**Plasmodium falciparum PF3D7_1241800 – ATP-dependent RNA helicase [Q8I511]**

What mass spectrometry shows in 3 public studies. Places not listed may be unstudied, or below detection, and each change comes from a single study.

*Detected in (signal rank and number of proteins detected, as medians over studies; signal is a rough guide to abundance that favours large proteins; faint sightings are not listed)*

- asexual blood stage (Plasmodium falciparum with Homo sapiens)  no. 1700 of 5900 (1 study)
- gametocytes  no. 1600 of 4300 (1 study)
- cultured cells  no. 1500 of 3800 (2 studies, 800 to 2200)

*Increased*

- GID2 knockout vs wild type, in Plasmodium falciparum parasites in cultured human red blood cells, whole cell lysate: 1.6x (n=5)